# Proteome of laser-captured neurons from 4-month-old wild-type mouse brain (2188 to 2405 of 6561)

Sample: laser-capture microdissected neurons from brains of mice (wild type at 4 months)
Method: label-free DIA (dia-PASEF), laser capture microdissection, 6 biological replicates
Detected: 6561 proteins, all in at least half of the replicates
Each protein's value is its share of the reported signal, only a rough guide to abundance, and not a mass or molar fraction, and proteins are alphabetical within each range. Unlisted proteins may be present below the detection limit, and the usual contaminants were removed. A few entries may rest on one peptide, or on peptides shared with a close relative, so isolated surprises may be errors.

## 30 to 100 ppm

| Gene | Accession | Protein name |
| --- | --- | --- |
| Aass | Q99K67 | Alpha-aminoadipic semialdehyde synthase, mitochondrial |
| Abcf2 | Q99LE6 | ATP-binding cassette sub-family F member 2 |
| Ablim1 | Q8K4G5 | Actin-binding LIM protein 1 |
| Acad8 | Q9D7B6 | Isobutyryl-CoA dehydrogenase, mitochondrial |
| Acat2 | Q8CAY6 | Acetyl-CoA acetyltransferase, cytosolic |
| Ache | P21836 | Acetylcholinesterase |
| Acsl4 | Q9QUJ7 | Long-chain-fatty-acid--CoA ligase 4 |
| Acss2 | Q9QXG4 | Acetyl-coenzyme A synthetase, cytoplasmic |
| Ago2 | Q8CJG0 | Protein argonaute-2 |
| Ak2 | Q9WTP6 | Adenylate kinase 2, mitochondrial |
| Akap10 | O88845 | A-kinase anchor protein 10, mitochondrial |
| Akt1s1 | Q9D1F4 | Proline-rich AKT1 substrate 1 |
| Aldh18a1 | Q9Z110 | Delta-1-pyrroline-5-carboxylate synthase |
| Aldh9a1 | Q9JLJ2 | 4-trimethylaminobutyraldehyde dehydrogenase |
| Ankfy1 | Q810B6 | Rabankyrin-5 |
| Apba2 | P98084 | Amyloid-beta A4 precursor protein-binding family A member 2 |
| Apip | Q9WVQ5 | Methylthioribulose-1-phosphate dehydratase |
| Arfgef3 | Q3UGY8 | Brefeldin A-inhibited guanine nucleotide-exchange protein 3 |
| Arglu1 | Q3UL36 | Arginine and glutamate-rich protein 1 |
| Arhgef10l | A2AWP8 | Rho guanine nucleotide exchange factor 10-like protein |
| Arih1 | Q9Z1K5 | E3 ubiquitin-protein ligase ARIH1 |
| Arpc3 | Q9JM76 | Actin-related protein 2/3 complex subunit 3 |
| Astn1 | Q61137 | Astrotactin-1 |
| Atp13a1 | Q9EPE9 | Endoplasmic reticulum transmembrane helix translocase |
| Atp6ap2 | Q9CYN9 | Renin receptor |
| Atp6v1b1 | Q91YH6 | V-type proton ATPase subunit B, kidney isoform |
| Atp6v1g1 | Q9CR51 | V-type proton ATPase subunit G 1 |
| Atxn2 | O70305 | Ataxin-2 |
| Bcl2l1 | Q64373 | Bcl-2-like protein 1 |
| Becn1 | O88597 | Beclin-1 |
| Bicd2 | Q921C5 | Protein bicaudal D homolog 2 |
| Blmh | Q8R016 | Bleomycin hydrolase |
| Bok | O35425 | Bcl-2-related ovarian killer protein |
| Calb2 | Q08331 | Calretinin |
| Ccdc47 | Q9D024 | PAT complex subunit CCDC47 |
| Chmp6 | P0C0A3 | Charged multivesicular body protein 6 |
| Chp1 | P61022 | Calcineurin B homologous protein 1 |
| Cisd2 | Q9CQB5 | CDGSH iron-sulfur domain-containing protein 2 |
| Cnksr2 | Q80YA9 | Connector enhancer of kinase suppressor of ras 2 |
| Cntn2 | Q61330 | Contactin-2 |
| Col4a1 | P02463 | Collagen alpha-1(IV) chain |
| Cops7b | Q8BV13 | COP9 signalosome complex subunit 7b |
| Copz1 | P61924 | Coatomer subunit zeta-1 |
| Cox15 | Q8BJ03 | Heme A synthase COX15 |
| Cplx1 | P63040 | Complexin-1 |
| Cpt1c | Q8BGD5 | Palmitoyl thioesterase CPT1C |
| Cracdl | E9Q3M9 | Capping protein inhibiting regulator of actin like |
| Crocc | Q8CJ40 | Rootletin |
| Cryzl1 | Q921W4 | Quinone oxidoreductase-like protein 1 |
| Csnk1d | Q9DC28 | Casein kinase I isoform delta |
| Cst3 | P21460 | Cystatin-C |
| Cstb | Q62426 | Cystatin-B |
| Cstf2 | Q8BIQ5 | Cleavage stimulation factor subunit 2 |
| Cstf3 | Q99LI7 | Cleavage stimulation factor subunit 3 |
| Ctnna3 | Q65CL1 | Catenin alpha-3 |
| Cul5 | Q9D5V5 | Cullin-5 |
| Dcun1d1 | Q9QZ73 | DCN1-like protein 1 |
| Ddi2 | A2ADY9 | Protein DDI1 homolog 2 |
| Ddx50 | Q99MJ9 | ATP-dependent RNA helicase DDX50 |
| Derl1 | Q99J56 | Derlin-1 |
| Dgki | D3YWQ0 | Diacylglycerol kinase iota |
| Dmac2l | Q9CRA7 | ATP synthase subunit s, mitochondrial |
| Dnajb4 | Q9D832 | DnaJ homolog subfamily B member 4 |
| Dnajc13 | D4AFX7 | DnaJ heat shock protein family (Hsp40) member C13 |
| Dnajc19 | Q9CQV7 | Mitochondrial import inner membrane translocase subunit TIM14 |
| Drg1 | P32233 | Developmentally-regulated GTP-binding protein 1 |
| Eif3j1/Eif3j2 | Q3UGC7 | Eukaryotic translation initiation factor 3 subunit J-A |
| Eif4g2 | Q62448 | Eukaryotic translation initiation factor 4 gamma 2 |
| Eml1 | Q05BC3 | Echinoderm microtubule-associated protein-like 1 |
| Ephb1 | Q8CBF3 | Ephrin type-B receptor 1 |
| Exoc1 | Q6P1Y9 | Exocyst complex component 1 |
| Exoc2 | Q9D4H1 | Exocyst complex component 2 |
| Fads1 | Q920L1 | Acyl-CoA (8-3)-desaturase |
| Fam120b | Q6RI63 | Constitutive coactivator of peroxisome proliferator-activated receptor gamma |
| Fam171a1 | A2ATK9 | Family with sequence similarity 171, member A1 |
| Fam171a2 | A2A699 | Protein FAM171A2 |
| Fam177a1 | Q8BR63 | Protein FAM177A1 |
| Fam8a1 | Q3URQ4 | Family with sequence similarity 8, member A1 |
| Fermt2 | Q8CIB5 | Fermitin family homolog 2 |
| Fkbp2 | P45878 | Peptidyl-prolyl cis-trans isomerase FKBP2 |
| Fkbp4 | P30416 | Peptidyl-prolyl cis-trans isomerase FKBP4 |
| Flii | Q9JJ28 | Protein flightless-1 homolog |
| Fnta | Q61239 | Protein farnesyltransferase/geranylgeranyltransferase type-1 subunit alpha |
| G6pc3 | Q6NSQ9 | Glucose-6-phosphatase 3 |
| Gatad2b | Q8VHR5 | Transcriptional repressor p66-beta |
| Gemin5 | Q8BX17 | Gem-associated protein 5 |
| Gfm1 | Q8K0D5 | Elongation factor G, mitochondrial |
| Gga3 | Q8BMI3 | ADP-ribosylation factor-binding protein GGA3 |
| Glrx3 | Q9CQM9 | Glutaredoxin-3 |
| Gm5124 | B2RQA0 | EG331392 protein |
| Gnal | Q8CGK7 | Guanine nucleotide-binding protein G(olf) subunit alpha |
| Gprin1 | Q3UNH4 | G protein-regulated inducer of neurite outgrowth 1 |
| Grin2a | P35436 | Glutamate receptor ionotropic, NMDA 2A |
| Grin2b | Q01097 | Glutamate receptor ionotropic, NMDA 2B |
| Grm5 | Q3UVX5 | Metabotropic glutamate receptor 5 |
| Hcn2 | O88703 | Potassium/sodium hyperpolarization-activated cyclic nucleotide-gated channel 2 |
| Hdgf | P51859 | Hepatoma-derived growth factor |
| Hepacam | Q640R3 | Hepatic and glial cell adhesion molecule |
| Hspb1 | P14602 | Heat shock protein beta-1 |
| Huwe1 | Q7TMY8 | E3 ubiquitin-protein ligase HUWE1 |
| Idh1 | O88844 | Isocitrate dehydrogenase [NADP] cytoplasmic |
| Isca2 | Q9DCB8 | Iron-sulfur cluster assembly 2 homolog, mitochondrial |
| Itgav | P43406 | Integrin alpha-V |
| Itm2c | Q91VK4 | Integral membrane protein 2C |
| Kcna4 | Q61423 | Potassium voltage-gated channel subfamily A member 4 |
| Kcnab2 | A0A571BGH0 | Voltage-gated potassium channel subunit beta-2 |
| Kiaa1549 | Q68FD9 | UPF0606 protein KIAA1549 |
| Kifbp | Q6ZPU9 | KIF-binding protein |
| Klc2 | D3YXZ3 | Kinesin light chain |
| Klhl22 | Q99JN2 | Kelch-like protein 22 |
| L2hgdh | Q91YP0 | L-2-hydroxyglutarate dehydrogenase, mitochondrial |
| Lamp5 | Q9D387 | Lysosome-associated membrane glycoprotein 5 |
| Limk1 | P53668 | LIM domain kinase 1 |
| Lman1 | Q9D0F3 | Protein ERGIC-53 |
| Lpcat1 | Q3TFD2 | Lysophosphatidylcholine acyltransferase 1 |
| Mapk4 | Q6P5G0 | Mitogen-activated protein kinase 4 |
| Mast1 | Q9R1L5 | Microtubule-associated serine/threonine-protein kinase 1 |
| Mfn1 | Q811U4 | Mitofusin-1 |
| Mllt11 | P97783 | Protein AF1q |
| Mrpl12 | Q9DB15 | Large ribosomal subunit protein bL12m |
| Mrps17 | Q9CQE3 | Small ribosomal subunit protein uS17m |
| Mrps23 | Q8VE22 | Small ribosomal subunit protein mS23 |
| Mrps26 | Q80ZS3 | Small ribosomal subunit protein mS26 |
| Mta1 | Q8K4B0 | Metastasis-associated protein MTA1 |
| Mtnd4 | P03911 | NADH-ubiquinone oxidoreductase chain 4 |
| Myo5b | P21271 | Unconventional myosin-Vb |
| Ndufb1 | P0DN34 | NADH dehydrogenase [ubiquinone] 1 beta subcomplex subunit 1 |
| Necab1 | Q8BG18 | N-terminal EF-hand calcium-binding protein 1 |
| Nid2 | O88322 | Nidogen-2 |
| Nova2 | A0A1W2P872 | RNA-binding protein Nova-2 |
| Npm1 | Q61937 | Nucleophosmin |
| Nras | P08556 | GTPase NRas |
| Nrf1 | Q99K73 | TGS domain-containing protein |
| Nt5m | Q8VCE6 | 5'(3')-deoxyribonucleotidase, mitochondrial |
| Nudt4 | Q8R2U6 | Diphosphoinositol polyphosphate phosphohydrolase 2 |
| Nutf2 | P61971 | Nuclear transport factor 2 |
| Nwd2 | Q6P5U7 | NACHT and WD repeat domain-containing protein 2 |
| Oat | P29758 | Ornithine aminotransferase, mitochondrial |
| Osbpl5 | Q9ER64 | Oxysterol-binding protein-related protein 5 |
| Pa2g4 | P50580 | Proliferation-associated protein 2G4 |
| Pabpc2 | Q62029 | Polyadenylate-binding protein |
| Pakap | O54931 | PALM2-AKAP2 fusion protein |
| Parp1 | Q3TIV3 | Poly [ADP-ribose] polymerase |
| Pcbp4 | P57724 | Poly(rC)-binding protein 4 |
| Pcyt2 | Q922E4 | Ethanolamine-phosphate cytidylyltransferase |
| Pgm1 | Q9D0F9 | Phosphoglucomutase-1 |
| Pik3r4 | Q8VD65 | Phosphoinositide 3-kinase regulatory subunit 4 |
| Plpp6 | Q9D4F2 | Polyisoprenoid diphosphate/phosphate phosphohydrolase PLPP6 |
| Podxl2 | Q8CAE9 | Podocalyxin-like protein 2 |
| Poldip2 | Q91VA6 | Polymerase delta-interacting protein 2 |
| Ppib | P24369 | Peptidyl-prolyl cis-trans isomerase B |
| Ppm1l | Q8BHN0 | Protein phosphatase 1L |
| Ppp6r2 | Q8R3Q2 | Serine/threonine-protein phosphatase 6 regulatory subunit 2 |
| Prelid3a | Q8VE85 | PRELI domain containing protein 3A |
| Prepl | Q8C167 | Prolyl endopeptidase-like |
| Prickle2 | Q80Y24 | Prickle-like protein 2 |
| Prpf40a | Q9R1C7 | Pre-mRNA-processing factor 40 homolog A |
| Prph | P15331 | Peripherin |
| Prpsap2 | Q8R574 | Phosphoribosyl pyrophosphate synthase-associated protein 2 |
| Psd3 | Q2PFD7 | PH and SEC7 domain-containing protein 3 |
| Ptpn11 | P35235 | Tyrosine-protein phosphatase non-receptor type 11 |
| Ptpn4 | Q9WU22 | Tyrosine-protein phosphatase non-receptor type 4 |
| Pum2 | Q80U58 | Pumilio homolog 2 |
| Rab23 | P35288 | Ras-related protein Rab-23 |
| Rab5b | P61021 | Ras-related protein Rab-5B |
| Rabggtb | P53612 | Geranylgeranyl transferase type-2 subunit beta |
| Rapgef4 | Q9EQZ6 | Rap guanine nucleotide exchange factor 4 |
| Rbm10 | Q99KG3 | RNA-binding protein 10 |
| Rbm5 | Q91YE7 | RNA-binding protein 5 |
| Rbm8a | Q9CWZ3 | RNA-binding protein 8A |
| Rdh14 | Q9ERI6 | Retinol dehydrogenase 14 |
| Reep1 | Q8BGH4 | Receptor expression-enhancing protein 1 |
| Rgs7bp | Q8BQP9 | Regulator of G-protein signaling 7-binding protein |
| Rhoc | Q62159 | Rho-related GTP-binding protein RhoC |
| Rilpl1 | Q9JJC6 | RILP-like protein 1 |
| Rptor | Q8K4Q0 | Regulatory-associated protein of mTOR |
| Rufy1 | Q8BIJ7 | RUN and FYVE domain-containing protein 1 |
| Samd9l | Q69Z37 | Sterile alpha motif domain-containing protein 9-like |
| Sec23ip | Q6NZC7 | SEC23-interacting protein |
| Serpina1a | P07758 | Alpha-1-antitrypsin 1-1 |
| Serpini1 | O35684 | Neuroserpin |
| Sf3a3 | Q9D554 | Splicing factor 3A subunit 3 |
| Sik3 | Q6P4S6 | Serine/threonine-protein kinase SIK3 |
| Slc24a2 | Q8BUN9 | Sodium/potassium/calcium exchanger 2 |
| Slc25a23 | Q6GQS1 | Mitochondrial adenyl nucleotide antiporter SLC25A23 |
| Slc6a4 | Q60857 | Sodium-dependent serotonin transporter |
| Sms | P97355 | Spermine synthase |
| Smu1 | Q3UKJ7 | WD40 repeat-containing protein SMU1 |
| Snx5 | Q9D8U8 | Sorting nexin-5 |
| Snx7 | F8WI30 | Sorting nexin 7 |
| Spcs2 | Q9CYN2 | Signal peptidase complex subunit 2 |
| Spcs3 | Q6ZWQ7 | Signal peptidase complex subunit 3 |
| Sptbn4 | E9PX29 | Spectrin beta chain |
| Srgap2 | Q91Z67 | SLIT-ROBO Rho GTPase-activating protein 2 |
| Srpk2 | O54781 | SRSF protein kinase 2 |
| Srsf6 | Q3TWW8 | Serine/arginine-rich splicing factor 6 |
| Stum | Q0VBF8 | Protein stum homolog |
| Sumo1 | P63166 | Small ubiquitin-related modifier 1 |
| Syt3 | O35681 | Synaptotagmin-3 |
| Sytl2 | Q99N50 | Synaptotagmin-like protein 2 |
| Tab1 | Q8CF89 | TGF-beta-activated kinase 1 and MAP3K7-binding protein 1 |
| Tecpr2 | B9EHS4 | Tectonin beta-propeller repeat-containing protein 2 |
| Timm8a1 | Q9WVA2 | Mitochondrial import inner membrane translocase subunit Tim8 A |
| Tnpo1 | Q8BFY9 | Transportin-1 |
| Tomm40l | Q9CZR3 | Mitochondrial import receptor subunit TOM40B |
| Tpr | F6ZDS4 | Nucleoprotein TPR |
| Trappc4 | Q9ES56 | Trafficking protein particle complex subunit 4 |
| Trim32 | Q8CH72 | E3 ubiquitin-protein ligase TRIM32 |
| Ttll12 | Q3UDE2 | Tubulin--tyrosine ligase-like protein 12 |
| Ubac2 | Q8R1K1 | Ubiquitin-associated domain-containing protein 2 |
| Ube2r2 | Q6ZWZ2 | Ubiquitin-conjugating enzyme E2 R2 |
| Upf1 | Q9EPU0 | Regulator of nonsense transcripts 1 |
| Vps33a | Q9D2N9 | Vacuolar protein sorting-associated protein 33A |
| Vps53 | Q8CCB4 | Vacuolar protein sorting-associated protein 53 homolog |
| Vwa5a | Q99KC8 | von Willebrand factor A domain-containing protein 5A |
| Yipf4 | Q8C407 | Protein YIPF4 |
| Yjefn3 | F6W8I0 | YjeF N-terminal domain-containing protein 3 |
| Zfyve1 | Q810J8 | Zinc finger FYVE domain-containing protein 1 |